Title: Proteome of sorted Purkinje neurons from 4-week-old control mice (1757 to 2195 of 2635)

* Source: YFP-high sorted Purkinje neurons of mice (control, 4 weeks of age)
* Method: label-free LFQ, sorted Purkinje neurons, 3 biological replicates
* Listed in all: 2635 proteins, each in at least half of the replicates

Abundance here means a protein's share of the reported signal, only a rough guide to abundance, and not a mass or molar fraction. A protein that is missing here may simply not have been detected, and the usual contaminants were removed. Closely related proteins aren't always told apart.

Gene	Description	Amount (ppm)	Detected in
Gria4	Glutamate receptor 4	17	3/3
Mtres1	Mitochondrial transcription rescue factor 1	17	3/3
Pafah1b3	Platelet-activating factor acetylhydrolase IB subunit alpha1	17	3/3
Cbx3	Chromobox protein homolog 3	17	3/3
Pcyox1	Prenylcysteine oxidase 1	17	3/3
Amacr	Alpha-methylacyl-CoA racemase	17	3/3
Srgap3	SLIT-ROBO Rho GTPase-activating protein 3	17	3/3
Tuba3a	Tubulin alpha-3 chain	17	3/3
Lias	Lipoyl synthase, mitochondrial	17	3/3
Gmfb	Glia maturation factor beta	17	3/3
Abhd6	Monoacylglycerol lipase ABHD6	17	3/3
Atl1	Atlastin-1	17	3/3
Cacnb3	Voltage-dependent L-type calcium channel subunit beta-3	17	3/3
Sec13	Protein SEC13 homolog	17	3/3
Cox14	Cytochrome c oxidase assembly protein COX14	17	3/3
Ppme1	Protein phosphatase methylesterase 1	17	3/3
Bckdk	Branched-chain alpha-ketoacid dehydrogenase kinase	16	3/3
Apeh	Acylamino-acid-releasing enzyme	16	2/3
Mrpl41	Large ribosomal subunit protein mL41	16	3/3
Nudt2	Bis(5'-nucleosyl)-tetraphosphatase [asymmetrical]	16	3/3
Gprc5b	G-protein coupled receptor family C group 5 member B	16	3/3
Pgd	6-phosphogluconate dehydrogenase, decarboxylating	16	3/3
Col2a1	Collagen alpha-1(II) chain	16	3/3
Tmem65	Transmembrane protein 65	16	3/3
Comtd1	Catechol O-methyltransferase domain-containing protein 1	16	3/3
Chmp6	Charged multivesicular body protein 6	16	3/3
Agap1	Arf-GAP with GTPase, ANK repeat and PH domain-containing protein 1	16	3/3
U2af1	Splicing factor U2AF 35 kDa subunit	16	3/3
Tbcc	Tubulin-specific chaperone C	16	3/3
P4htm	Transmembrane prolyl 4-hydroxylase	16	3/3
Mfap5	Microfibrillar-associated protein 5	16	3/3
Arhgap21	Rho GTPase-activating protein 21	16	3/3
Tjp2	Tight junction protein 2	16	3/3
Brsk1	Serine/threonine-protein kinase BRSK1	16	3/3
Poldip2	Polymerase delta-interacting protein 2	16	3/3
Pi4ka	Phosphatidylinositol 4-kinase alpha	16	3/3
Ssb	Lupus La protein homolog	16	3/3
Ptms	Parathymosin	16	3/3
Mcu	Calcium uniporter protein, mitochondrial	16	3/3
Tamm41	Phosphatidate cytidylyltransferase, mitochondrial	16	3/3
Syngap1	Ras/Rap GTPase-activating protein SynGAP	16	3/3
Atp6ap2	Renin receptor	16	3/3
Twf1	Twinfilin-1	16	3/3
Git1	ARF GTPase-activating protein GIT1	16	3/3
Cse1l	Exportin-2	16	3/3
Grcc10	Protein C10	16	3/3
Alkbh7	Alpha-ketoglutarate-dependent dioxygenase alkB homolog 7, mitochondrial	16	3/3
Gaa	Lysosomal alpha-glucosidase	16	3/3
Ddx39b/Ddx39a	Spliceosome RNA helicase Ddx39b	16	3/3
Pigg	Phosphatidylinositol glycan anchor biosynthesis, class G	16	3/3
Relch	RAB11-binding protein RELCH	16	2/3
Ndrg4	Protein NDRG4	16	3/3
Mrpl53	Large ribosomal subunit protein mL53	16	3/3
Usp9x	Ubiquitin carboxyl-terminal hydrolase 9X	15	3/3
Aldh1l2	Mitochondrial 10-formyltetrahydrofolate dehydrogenase	15	3/3
Anxa8	Annexin A8	15	2/3
Ppp1r17	Protein phosphatase 1 regulatory subunit 17	15	3/3
Eif2s3x/Eif2s3y	Eukaryotic translation initiation factor 2 subunit 3, X-linked	15	3/3
Pycr3	Pyrroline-5-carboxylate reductase 3	15	3/3
Pgrmc2	Membrane-associated progesterone receptor component 2	15	3/3
Mrpl45	Large ribosomal subunit protein mL45	15	3/3
Sdhaf2	Succinate dehydrogenase assembly factor 2, mitochondrial	15	3/3
Cadm2	Cell adhesion molecule 2	15	3/3
Htra2	Serine protease HTRA2, mitochondrial	15	3/3
Lynx1	Ly-6/neurotoxin-like protein 1	15	3/3
Tsc22d1	TSC22 domain family protein 1	15	3/3
Polr2a	DNA-directed RNA polymerase II subunit RPB1	15	3/3
Pdp1	[Pyruvate dehydrogenase [acetyl-transferring]]-phosphatase 1, mitochondrial	15	3/3
Acyp2	Acylphosphatase-2	15	3/3
Gss	Glutathione synthetase	15	3/3
Lpcat4	Lysophospholipid acyltransferase LPCAT4	15	3/3
Ech1	Delta(3,5)-Delta(2,4)-dienoyl-CoA isomerase, mitochondrial	15	3/3
Wasf1	Actin-binding protein WASF1	15	3/3
Pacsin2	Protein kinase C and casein kinase substrate in neurons protein 2	15	3/3
Ap3m2	AP-3 complex subunit mu-2	15	3/3
Cds2	Phosphatidate cytidylyltransferase 2	15	3/3
Rdh14	Retinol dehydrogenase 14	15	3/3
Nedd4l	E3 ubiquitin-protein ligase NEDD4-like	15	3/3
Idi1	Isopentenyl-diphosphate Delta-isomerase 1	15	2/3
Rbp4	Retinol-binding protein 4	15	3/3
Eif3d	Eukaryotic translation initiation factor 3 subunit D	15	3/3
Eml1	Echinoderm microtubule-associated protein-like 1	15	2/3
Fsd1	Fibronectin type III and SPRY domain-containing protein 1	15	3/3
Hspa12b	Heat shock 70 kDa protein 12B	15	3/3
Negr1	Neuronal growth regulator 1	15	3/3
Tst	Thiosulfate sulfurtransferase	15	3/3
Pcnp	PEST proteolytic signal-containing nuclear protein	15	3/3
Ncbp2as2	Ncbp2 antisense 2 (head to head)	15	3/3
C3	Complement C3	15	2/3
L2hgdh	L-2-hydroxyglutarate dehydrogenase, mitochondrial	15	3/3
Ggt7	Glutathione hydrolase 7	14	3/3
Mat2a	S-adenosylmethionine synthase isoform type-2	14	3/3
Psmd12	26S proteasome non-ATPase regulatory subunit 12	14	3/3
Rnh1	Ribonuclease inhibitor	14	3/3
Btf3	Transcription factor BTF3	14	2/3
Dpp3	Dipeptidyl peptidase 3	14	3/3
Dhx9	ATP-dependent RNA helicase A	14	2/3
Slc30a9	Proton-coupled zinc antiporter SLC30A9, mitochondrial	14	3/3
Lyrm7	Complex III assembly factor LYRM7	14	3/3
Ldhd	Probable D-lactate dehydrogenase, mitochondrial	14	3/3
Ctsl	Procathepsin L	14	3/3
Sec23ip	SEC23-interacting protein	14	3/3
Coq7	NADPH-dependent 3-demethoxyubiquinone 3-hydroxylase, mitochondrial	14	3/3
Cntnap2	Contactin-associated protein-like 2	14	3/3
Bag6	Large proline-rich protein BAG6	14	3/3
Iglon5	IgLON family member 5	14	3/3
Ppp1r12b	Protein phosphatase 1 regulatory subunit 12B	14	3/3
Cstb	Cystatin-B	14	3/3
Grhpr	Glyoxylate reductase/hydroxypyruvate reductase	14	3/3
Ddx46	Probable ATP-dependent RNA helicase DDX46	14	3/3
C1qtnf3	Complement C1q tumor necrosis factor-related protein 3	14	3/3
Rras2/Rras	Ras-related protein R-Ras2	14	3/3
Lars2	Probable leucine--tRNA ligase, mitochondrial	14	3/3
Igf2r	Cation-independent mannose-6-phosphate receptor	14	3/3
Grsf1	G-rich sequence factor 1	14	3/3
Ap1s1	AP-1 complex subunit sigma-1A	14	2/3
Pfdn5	Prefoldin subunit 5	14	3/3
Nckipsd	NCK-interacting protein with SH3 domain	14	3/3
Dag1	Dystroglycan 1	14	3/3
Aurkaip1	Small ribosomal subunit protein mS38	14	3/3
Vta1	Vacuolar protein sorting-associated protein VTA1 homolog	14	3/3
Mindy1	Ubiquitin carboxyl-terminal hydrolase MINDY-1	14	3/3
Ptrh2	Peptidyl-tRNA hydrolase 2, mitochondrial	14	3/3
Ndufaf3	NADH dehydrogenase [ubiquinone] 1 alpha subcomplex assembly factor 3	14	3/3
Gps1	COP9 signalosome complex subunit 1	14	3/3
Pdcd6	Programmed cell death protein 6	14	3/3
Pnpt1	Polyribonucleotide nucleotidyltransferase 1, mitochondrial	14	3/3
Rbbp9	Serine hydrolase RBBP9	14	3/3
Ist1	IST1 homolog	13	3/3
C4b	Complement C4-B	13	3/3
Bcl2l13	Bcl-2-like protein 13	13	3/3
Taok1	Serine/threonine-protein kinase TAO1	13	2/3
Edil3	EGF-like repeat and discoidin I-like domain-containing protein 3	13	3/3
Bri3bp	BRI3-binding protein	13	3/3
Mrps18b	Small ribosomal subunit protein mS40	13	3/3
Syt3	Synaptotagmin-3	13	3/3
Dctn6	Dynactin subunit 6	13	3/3
Sez6l	Seizure 6-like protein	13	3/3
Nt5m	5'(3')-deoxyribonucleotidase, mitochondrial	13	3/3
Ncstn	Nicastrin	13	3/3
Csnk2b	Casein kinase II subunit beta	13	3/3
Sugt1	Protein SGT1 homolog	13	3/3
Akr1e2	1,5-anhydro-D-fructose reductase	13	3/3
Man1b1	Endoplasmic reticulum mannosyl-oligosaccharide 1,2-alpha-mannosidase	13	3/3
Apod	Apolipoprotein D	13	2/3
Pcdh1	Protocadherin 1	13	3/3
Lztfl1	Leucine zipper transcription factor-like protein 1	13	3/3
Mlst8	Target of rapamycin complex subunit LST8	13	3/3
Map7d2	MAP7 domain-containing protein 2	13	3/3
Micu1	Calcium uptake protein 1, mitochondrial	13	3/3
Ilvbl	2-hydroxyacyl-CoA lyase 2	13	3/3
Ubqln2	Ubiquilin-2	13	3/3
Sorcs2	VPS10 domain-containing receptor SorCS2	13	3/3
Carhsp1	Calcium-regulated heat stable protein 1	13	3/3
Drg2	Developmentally-regulated GTP-binding protein 2	13	3/3
Dynll2	Dynein light chain 2, cytoplasmic	13	3/3
Svip	Small VCP/p97-interacting protein	13	3/3
Eea1	Early endosome antigen 1	13	3/3
Purg	Purine-rich element-binding protein gamma	13	2/3
Mrpl50	Large ribosomal subunit protein mL50	13	3/3
Ap1m1	AP-1 complex subunit mu-1	13	3/3
Mrps36	Mitochondrial ribosomal protein S36	13	3/3
Dynll1	Dynein light chain 1, cytoplasmic	13	3/3
Slc7a5	Large neutral amino acids transporter small subunit 1	13	3/3
Tceal5/Tceal3	Transcription elongation factor A protein-like 5	13	3/3
Tnr	Tenascin-R	13	3/3
Osbpl6	Oxysterol-binding protein-related protein 6	13	3/3
Wdr26	WD repeat-containing protein 26	13	3/3
Hcn2	Potassium/sodium hyperpolarization-activated cyclic nucleotide-gated channel 2	13	3/3
Pck2	Phosphoenolpyruvate carboxykinase [GTP], mitochondrial	13	3/3
Qki	KH domain-containing RNA-binding protein QKI	13	3/3
Romo1	Reactive oxygen species modulator 1	13	3/3
Hook3	Protein Hook homolog 3	13	3/3
Crtc1	CREB-regulated transcription coactivator 1	13	3/3
Glce	D-glucuronyl C5-epimerase	13	3/3
Scn1b	Sodium channel regulatory subunit beta-1	13	3/3
Lta4h	Leukotriene A-4 hydrolase	13	3/3
Fundc2	FUN14 domain-containing protein 2	13	3/3
Myo6	Unconventional myosin-VI	13	3/3
Tmed2	Transmembrane emp24 domain-containing protein 2	13	2/3
Anks1b	Ankyrin repeat and sterile alpha motif domain-containing protein 1B	12	3/3
Strn	Striatin	12	3/3
Rab23	Ras-related protein Rab-23	12	3/3
Ampd2	AMP deaminase 2	12	3/3
Wnk2	Serine/threonine-protein kinase WNK2	12	3/3
Hhatl	Protein-cysteine N-palmitoyltransferase HHAT-like protein	12	3/3
Ppp1r11	E3 ubiquitin-protein ligase PPP1R11	12	3/3
Rpl22l1	Ribosomal protein eL22-like 1	12	3/3
Dhrs7b	Dehydrogenase/reductase SDR family member 7B	12	3/3
Prune1	Exopolyphosphatase PRUNE1	12	2/3
Epm2aip1	EPM2A-interacting protein 1	12	3/3
Gns	N-acetylglucosamine-6-sulfatase	12	3/3
Hacd3	Very-long-chain (3R)-3-hydroxyacyl-CoA dehydratase 3	12	3/3
Mrps21	Small ribosomal subunit protein bS21m	12	3/3
Ptprs	Receptor-type tyrosine-protein phosphatase S	12	3/3
Yars2	Tyrosine--tRNA ligase, mitochondrial	12	3/3
Kars1	Lysine--tRNA ligase	12	3/3
Eps8	Epidermal growth factor receptor kinase substrate 8	12	3/3
Ppp1r21	Protein phosphatase 1 regulatory subunit 21	12	3/3
Abcb7	Iron-sulfur clusters transporter ABCB7, mitochondrial	12	3/3
Gcdh	Glutaryl-CoA dehydrogenase, mitochondrial	12	3/3
Suox	Sulfite oxidase, mitochondrial	12	3/3
Lxn	Latexin	12	3/3
Taok2	Serine/threonine-protein kinase TAO2	12	2/3
Mrpl23	Large ribosomal subunit protein uL23m	12	3/3
Gyg1	Glycogenin-1	12	3/3
Csnk2a2	Casein kinase II subunit alpha'	12	3/3
Apba1	Amyloid-beta A4 precursor protein-binding family A member 1	12	3/3
Dctn5	Dynactin subunit 5	12	2/3
Mrpl51	Large ribosomal subunit protein mL51	12	3/3
Plch2	1-phosphatidylinositol 4,5-bisphosphate phosphodiesterase eta-2	12	3/3
Ranbp9	Ran-binding protein 9	12	3/3
Gpd1l	Glycerol-3-phosphate dehydrogenase 1-like protein	12	3/3
Rab8b	Ras-related protein Rab-8B	12	3/3
Psmb3	Proteasome subunit beta type-3	12	3/3
Cnn3	Calponin-3	12	3/3
Ppp1cc	Serine/threonine-protein phosphatase PP1-gamma catalytic subunit	12	2/3
Col1a2	Collagen alpha-2(I) chain	12	2/3
Unc13c	Protein unc-13 homolog C	12	3/3
Mrpl24	Large ribosomal subunit protein uL24m	12	3/3
Rad23b	UV excision repair protein RAD23 homolog B	12	3/3
Rabgap1	Rab GTPase-activating protein 1	12	3/3
A0A087WQH8		12	3/3
Acp2	Lysosomal acid phosphatase	12	3/3
Ahnak	AHNAK nucleoprotein	12	3/3
Nudt9	ADP-ribose pyrophosphatase, mitochondrial	12	3/3
Syncrip	Heterogeneous nuclear ribonucleoprotein Q	12	3/3
Trip11	Thyroid hormone receptor interactor 11	11	3/3
Chmp5	Charged multivesicular body protein 5	11	3/3
Gsk3a	Glycogen synthase kinase-3 alpha	11	3/3
Hnrnpf	Heterogeneous nuclear ribonucleoprotein F	11	3/3
Scn1a	Sodium channel protein type 1 subunit alpha	11	2/3
Eif1ax/Eif1a	Eukaryotic translation initiation factor 1A, X-chromosomal	11	3/3
Washc2	WASH complex subunit 2	11	3/3
Pnn	Pinin	11	3/3
Pdap1	28 kDa heat- and acid-stable phosphoprotein	11	2/3
Rabl3	Rab-like protein 3	11	3/3
Tbc1d10b	TBC1 domain family member 10B	11	3/3
Usp14	Ubiquitin carboxyl-terminal hydrolase 14	11	3/3
Mrpl30	Large ribosomal subunit protein uL30m	11	3/3
Nos1	Nitric oxide synthase 1	11	2/3
Rabl6	Rab-like protein 6	11	3/3
Naa10	N-alpha-acetyltransferase 10	11	3/3
Sco2	Protein SCO2 homolog, mitochondrial	11	2/3
Vps45	Vacuolar protein sorting-associated protein 45	11	3/3
Qars1	Glutamine--tRNA ligase	11	2/3
Qrsl1	Glutamyl-tRNA(Gln) amidotransferase subunit A, mitochondrial	11	3/3
Lrrfip1	Leucine rich repeat (in FLII) interacting protein 1	11	2/3
Diras2	GTP-binding protein Di-Ras2	11	2/3
Mrps17	Small ribosomal subunit protein uS17m	11	3/3
Eppk1	Epiplakin	11	2/3
Gpm6b	Neuronal membrane glycoprotein M6-b	11	3/3
Eif3b	Eukaryotic translation initiation factor 3 subunit B	11	3/3
Exoc4	Exocyst complex component 4	11	3/3
Elmod1	ELMO domain-containing protein 1	11	3/3
Gid8	Glucose-induced degradation protein 8 homolog	11	3/3
Vps4b	Vacuolar protein sorting-associated protein 4B	11	2/3
Grn	Progranulin	11	3/3
Chga	Chromogranin-A	11	3/3
Hsbp1	Heat shock factor-binding protein 1	11	3/3
Phf24	PHD finger protein 24	11	3/3
Padi2	Protein-arginine deiminase type-2	11	3/3
Itfg1	T-cell immunomodulatory protein	11	3/3
Ddx17	Probable ATP-dependent RNA helicase DDX17	11	3/3
B4gat1	Beta-1,4-glucuronyltransferase 1	11	3/3
Kpna3	Importin subunit alpha-4	11	3/3
Kif3b	Kinesin-like protein KIF3B	11	3/3
Stard10	START domain-containing protein 10	11	3/3
Igfbp4	Insulin-like growth factor-binding protein 4	11	3/3
Cdc42ep1	Cdc42 effector protein 1	11	3/3
Pcyt2	Ethanolamine-phosphate cytidylyltransferase	11	3/3
Dguok	Deoxyguanosine kinase, mitochondrial	11	3/3
Kpna4	Importin subunit alpha-3	11	2/3
Gcat	2-amino-3-ketobutyrate coenzyme A ligase, mitochondrial	11	3/3
Mtfp1	Mitochondrial fission process protein 1	11	3/3
Cox7a2l	Cytochrome c oxidase subunit 7A2-like, mitochondrial	11	3/3
Man1a2	Mannosyl-oligosaccharide 1,2-alpha-mannosidase IB	11	3/3
Huwe1	E3 ubiquitin-protein ligase HUWE1	11	3/3
Coq5	2-methoxy-6-polyprenyl-1,4-benzoquinol methylase, mitochondrial	11	3/3
Mrpl14	Large ribosomal subunit protein uL14m	11	3/3
Eftud2	116 kDa U5 small nuclear ribonucleoprotein component	11	3/3
Camsap3	Calmodulin-regulated spectrin-associated protein 3	11	3/3
Tnxb	Tenascin XB	11	3/3
Mrps27	Small ribosomal subunit protein mS27	11	3/3
Hmgcs1	Hydroxymethylglutaryl-CoA synthase, cytoplasmic	11	3/3
Fmod	Fibromodulin	11	3/3
Nmral1	NmrA-like family domain-containing protein 1	11	2/3
Gna13	Guanine nucleotide-binding protein subunit alpha-13	10	3/3
Carmil1	F-actin-uncapping protein LRRC16A	10	3/3
Srsf2	Serine/arginine-rich splicing factor 2	10	3/3
Copb1	Coatomer subunit beta	10	3/3
Bax	Apoptosis regulator BAX	10	3/3
Mrps14	Small ribosomal subunit protein uS14m	10	3/3
Tmem11	Transmembrane protein 11, mitochondrial	10	2/3
Elavl3	ELAV-like protein 3	10	3/3
Coa7	Cytochrome c oxidase assembly factor 7	10	3/3
Slc6a11	Sodium- and chloride-dependent GABA transporter 3	10	3/3
Aip	AH receptor-interacting protein	10	3/3
Ralb	Ras-related protein Ral-B	10	3/3
Cnksr2	Connector enhancer of kinase suppressor of ras 2	10	3/3
Aars2	Alanine--tRNA ligase, mitochondrial	10	3/3
Mrps33	Small ribosomal subunit protein mS33	10	3/3
Sec63	Translocation protein SEC63 homolog	10	3/3
Cryz	Quinone oxidoreductase	10	3/3
Txnrd2	Thioredoxin reductase 2, mitochondrial	10	3/3
Scamp3	Secretory carrier-associated membrane protein 3	10	3/3
Wdr20	WD repeat-containing protein 20	10	3/3
Rab35	Ras-related protein Rab-35	10	2/3
Snrnp70	U1 small nuclear ribonucleoprotein 70 kDa	10	2/3
Lypla1	Acyl-protein thioesterase 1	10	3/3
Bola3	BolA-like protein 3	10	3/3
Clcn3	H(+)/Cl(-) exchange transporter 3	10	3/3
Adh1	Alcohol dehydrogenase 1	10	2/3
Cmpk2	UMP-CMP kinase 2, mitochondrial	10	3/3
Celf1	CUGBP Elav-like family member 1	10	2/3
Anxa4	Annexin A4	10	2/3
Ppp1ca	Serine/threonine-protein phosphatase PP1-alpha catalytic subunit	10	3/3
Hnrnpdl	Heterogeneous nuclear ribonucleoprotein D-like	10	3/3
Efcab3	EF-hand calcium binding domain 3	10	2/3
Raly	RNA-binding protein Raly	10	3/3
Nop56	Nucleolar protein 56	10	3/3
Pls3	Plastin-3	10	3/3
Arl1	ADP-ribosylation factor-like protein 1	9.9	3/3
Dnajb14	DnaJ homolog subfamily B member 14	9.9	2/3
Surf1	Surfeit locus protein 1	9.9	3/3
Lgi3	Leucine-rich repeat LGI family member 3	9.9	3/3
Rab3gap2	Rab3 GTPase-activating protein non-catalytic subunit	9.9	3/3
Cops6	COP9 signalosome complex subunit 6	9.9	3/3
Apob	Apolipoprotein B-100	9.8	3/3
Tmem263	Transmembrane protein 263	9.8	3/3
Scg3	Secretogranin-3	9.8	3/3
Ksr2	Kinase suppressor of Ras 2	9.8	3/3
Cbs	Cystathionine beta-synthase	9.8	3/3
Stk24/Stk26/Stk25	Serine/threonine-protein kinase 24	9.8	3/3
Alyref/Alyref2	THO complex subunit 4	9.8	3/3
Hnrnph3	Heterogeneous nuclear ribonucleoprotein H3	9.8	2/3
Ppm1a	Protein phosphatase 1A	9.7	3/3
Snrpd2	Small nuclear ribonucleoprotein Sm D2	9.7	3/3
Adcy1	Adenylate cyclase type 1	9.7	3/3
Mtss2	MTSS I-BAR domain containing 2	9.7	2/3
Rab8a	Ras-related protein Rab-8A	9.7	2/3
Gabrb2/Gabrb3/Gabrb1	Gamma-aminobutyric acid receptor subunit beta-2	9.6	3/3
Map2k2	Dual specificity mitogen-activated protein kinase kinase 2	9.6	3/3
Fyn	Tyrosine-protein kinase Fyn	9.6	3/3
Gnaz	Guanine nucleotide-binding protein G(z) subunit alpha	9.6	2/3
Vps37c	Vacuolar protein sorting-associated protein 37C	9.6	3/3
Mtss1	Protein MTSS 1	9.6	3/3
Pgbd5	PiggyBac transposable element-derived protein 5	9.5	3/3
Fgf12	Fibroblast growth factor 12	9.5	3/3
Prpf19	Pre-mRNA-processing factor 19	9.4	3/3
Scai	Protein SCAI	9.4	3/3
Selenof	Selenoprotein F	9.4	3/3
Igfbp5	Insulin-like growth factor-binding protein 5	9.4	3/3
Smap1	Stromal membrane-associated protein 1	9.3	3/3
Chst8	Carbohydrate sulfotransferase 8	9.3	3/3
Smpd1	Sphingomyelin phosphodiesterase	9.3	3/3
Mat2b	Methionine adenosyltransferase 2 subunit beta	9.3	3/3
Cdkn1b	Cyclin-dependent kinase inhibitor 1B	9.3	3/3
Pi4k2a	Phosphatidylinositol 4-kinase type 2-alpha	9.3	3/3
Fdx2	Ferredoxin-2, mitochondrial	9.3	3/3
Mrpl18	Large ribosomal subunit protein uL18m	9.3	3/3
Mrpl58	Large ribosomal subunit protein mL62	9.3	3/3
Srsf10	Serine/arginine-rich splicing factor 10	9.2	2/3
Gatd1	Glutamine amidotransferase-like class 1 domain-containing protein 1	9.2	3/3
Ncald	Neurocalcin-delta	9.2	2/3
Mrpl47	Large ribosomal subunit protein uL29m	9.2	3/3
Pdp2	[Pyruvate dehydrogenase [acetyl-transferring]]-phosphatase 2, mitochondrial	9.2	3/3
Sf3b5	Splicing factor 3B subunit 5	9.2	3/3
Kdsr	3-ketodihydrosphingosine reductase	9.2	3/3
Ate1	Arginyl-tRNA--protein transferase 1	9.1	3/3
Hspg2	Basement membrane-specific heparan sulfate proteoglycan core protein	9.1	3/3
Atp6ap1	V-type proton ATPase subunit S1	9.1	3/3
Map1lc3b	Microtubule-associated protein 1 light chain 3 beta	9.1	3/3
Nans	N-acetylneuraminate-9-phosphate synthase	9.1	3/3
Tagln	Transgelin	9.1	3/3
Ddb1	DNA damage-binding protein 1	9	3/3
Ergic3	Endoplasmic reticulum-Golgi intermediate compartment protein 3	9	2/3
Cnn2	Calponin-2	8.9	3/3
Nrcam	Neuronal cell adhesion molecule	8.9	3/3
Thop1	Thimet oligopeptidase	8.9	3/3
Arhgap1	Rho GTPase-activating protein 1	8.9	3/3
Epn2	Epsin-2	8.9	3/3
Btbd17	BTB/POZ domain-containing protein 17	8.9	3/3
Ctnnd1	Catenin delta-1	8.8	3/3
Extl2	Exostosin-like 2	8.8	3/3
Akap10	A-kinase anchor protein 10, mitochondrial	8.8	3/3
Astn2	Astrotactin-2	8.8	3/3
Ca7	Carbonic anhydrase 7	8.8	3/3
Srsf6	Serine/arginine-rich splicing factor 6	8.7	3/3
Map1lc3a	Microtubule-associated protein 1 light chain 3 alpha	8.7	2/3
Birc6	Dual E2 ubiquitin-conjugating enzyme/E3 ubiquitin-protein ligase BIRC6	8.7	2/3
Rmdn1	Regulator of microtubule dynamics protein 1	8.7	3/3
Chd4	Chromodomain-helicase-DNA-binding protein 4	8.7	3/3
Hip1	Huntingtin-interacting protein 1	8.7	2/3
Saraf	Store-operated calcium entry-associated regulatory factor	8.7	3/3
Arpin	Arpin	8.7	3/3
Kri1	Protein KRI1 homolog	8.6	2/3
Ppm1l	Protein phosphatase 1L	8.6	3/3
Dhx15	ATP-dependent RNA helicase DHX15	8.6	3/3
Fam120c	Constitutive coactivator of PPAR-gamma-like protein 2	8.6	2/3
Selenoo	Protein adenylyltransferase SelO, mitochondrial	8.6	3/3
Nebl	LIM zinc-binding domain-containing Nebulette	8.5	3/3
Pgm3	Phosphoacetylglucosamine mutase	8.5	3/3
Rcor1	REST corepressor 1	8.4	2/3
Snta1	Alpha-1-syntrophin	8.4	3/3
Nova1	RNA-binding protein Nova-1	8.4	3/3
Mrpl21	Large ribosomal subunit protein bL21m	8.4	3/3
Hdac11	Histone deacetylase 11	8.4	3/3
Stx12	Syntaxin-12	8.4	3/3
Sun2	SUN domain-containing protein 2	8.4	3/3
Hmga1	High mobility group protein HMG-I/HMG-Y	8.3	3/3
Wdr77	Methylosome protein WDR77	8.3	3/3
Bicd1	Protein bicaudal D homolog 1	8.3	3/3
Stx16	Syntaxin-16	8.3	3/3
Eif5	Eukaryotic translation initiation factor 5	8.3	2/3
Ctsa	Lysosomal protective protein	8.3	2/3
Lypla2	Acyl-protein thioesterase 2	8.3	3/3
Dnajc5	DnaJ homolog subfamily C member 5	8.3	3/3
Gstm5	Glutathione S-transferase Mu 5	8.3	3/3
Cul3	Cullin-3	8.3	2/3
Bola2	BolA-like protein 2	8.3	3/3
Fbl	rRNA 2'-O-methyltransferase fibrillarin	8.3	3/3
Slc17a6	Vesicular glutamate transporter 2	8.2	3/3
Cul5	Cullin-5	8.2	3/3
Hars1	Histidine--tRNA ligase, cytoplasmic	8.2	2/3
Rnpep	Aminopeptidase B	8.2	3/3
Nell1	Protein kinase C-binding protein NELL1	8.2	3/3
Coq3	Ubiquinone biosynthesis O-methyltransferase, mitochondrial	8.1	3/3
Ttc7b	Tetratricopeptide repeat protein 7B	8.1	3/3
Lamtor1	Ragulator complex protein LAMTOR1	8.1	3/3
Psph	Phosphoserine phosphatase	8.1	3/3
Arap1	Arf-GAP with Rho-GAP domain, ANK repeat and PH domain-containing protein 1	8.1	3/3
Hcn1	Potassium/sodium hyperpolarization-activated cyclic nucleotide-gated channel 1	8.1	3/3
Slc20a2	Sodium-dependent phosphate transporter 2	8.1	3/3
Dnajc15	DnaJ homolog subfamily C member 15	8.1	3/3
Rbm8a	RNA-binding protein 8A	8.1	3/3
Mindy2	Ubiquitin carboxyl-terminal hydrolase MINDY-2	8.1	3/3
Ppp1r12c	Protein phosphatase 1 regulatory subunit 12C	8	3/3
Smim20	Small integral membrane protein 20	8	3/3